# Protein MEMO1 (MEMO1) in Macaca fascicularis

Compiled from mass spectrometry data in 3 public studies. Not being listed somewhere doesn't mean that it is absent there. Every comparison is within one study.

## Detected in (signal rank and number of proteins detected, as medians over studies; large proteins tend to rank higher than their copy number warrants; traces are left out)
- liver  no. 1600 of 4300 (1 study)
- spinal cord  no. 3600 of 5200 (1 study)

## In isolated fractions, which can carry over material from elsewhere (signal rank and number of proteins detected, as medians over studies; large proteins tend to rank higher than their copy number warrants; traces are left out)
- cerebral cortex, synaptosomes  no. 2300 of 7900 (1 study)